== SYN3 (Synapsin III), Macaca mulatta ==

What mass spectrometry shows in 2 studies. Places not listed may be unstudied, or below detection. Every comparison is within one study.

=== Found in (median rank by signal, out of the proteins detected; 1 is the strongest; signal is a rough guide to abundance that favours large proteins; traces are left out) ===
• frontal pole | no. 330 of 6000 (1 study)
• hippocampus | no. 440 of 5800 (1 study)
• superior temporal gyrus | no. 480 of 6000 (1 study)
• supramarginal gyrus | no. 590 of 6200 (1 study)
• hypothalamus | no. 650 of 6100 (1 study)
• entorhinal cortex | no. 740 of 1300 (1 study)
• primary visual cortex | no. 780 of 1200 (1 study)